**btuB – Vitamin B12 transporter BtuB in Vibrio cholerae**

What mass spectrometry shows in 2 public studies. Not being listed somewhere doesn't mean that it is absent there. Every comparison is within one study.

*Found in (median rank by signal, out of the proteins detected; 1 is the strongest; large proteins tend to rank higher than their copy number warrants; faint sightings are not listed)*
- cultured cells  rank 180 of 2200 (1 study)

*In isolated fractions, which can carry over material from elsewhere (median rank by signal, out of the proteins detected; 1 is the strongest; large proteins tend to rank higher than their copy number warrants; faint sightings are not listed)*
- cultured cells, membranes  rank 110 of 1700 (1 study)

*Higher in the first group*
- luxO and hapR double knockout vs luxO knockout — Vibrio cholerae cells — 2× (n=4)

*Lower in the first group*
- rssP::kan mutant vs wild type — isolated membrane fraction of Vibrio cholerae N16961 grown in LB broth — 32× (n=2)
- rpoN knockout vs wild type — Vibrio cholerae cells — 2.8× (n=4)
- luxO knockout vs wild type — Vibrio cholerae cells — 2.1× (n=4)
- hapR complemented vs parent strain — Vibrio cholerae N16961 cells — 1.5× (n=4)